# UBA-like domain-containing protein 1 (UBALD1) in Homo sapiens

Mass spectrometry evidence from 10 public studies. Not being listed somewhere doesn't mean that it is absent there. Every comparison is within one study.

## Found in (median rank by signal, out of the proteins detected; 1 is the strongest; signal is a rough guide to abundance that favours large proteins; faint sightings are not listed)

- lymphoma cell lines; rank 4500 of 9100 (1 study)
- HEK293T cells; rank 4400 of 7800 (4 studies, 3600 to 5800)

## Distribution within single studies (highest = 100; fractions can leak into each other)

- LCC2 cells 100, MCF7 cells 78, SK-BR-3 cells 75, BT-549 cells 66, down to HCC1187 cells 47
- HEK293T cells 100, CAL-33 cells 33, SK-N-AS cells 26, Jurkat cells 15

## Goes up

- MG132 vs DMSO in complete medium — human HEK293T cells — 2.4x (n=4)
- MLN4924 vs DMSO in complete medium — human HEK293T cells — 1.8x (n=4)
- 3 nM carfilzomib (16 h) vs DMSO — human OPM2 multiple myeloma cells — 1.6x (n=3)

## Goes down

- embryoid body differentiation vs undifferentiated stem cells — embryoid bodies differentiated from human HS980 embryonic stem cells vs human HS980 embryonic stem cells — 1.5x (n=3)
- ferric ammonium citrate vs vehicle — human HEK-293 cells — 1.9x (n=3)
- chronic heat stress 39 °C for 1 day vs 37 °C, Hsp90α knockout — human HEK293T cells — 1.5x (n=3)
- chronic heat stress 39 °C for 1 day vs 37 °C, Hsp90β knockout — human HEK293T cells — 1.7x (n=3)
- 10-fold excess cysteine vs complete medium (24 h) — human HEK293T cells — 1.5x (n=4)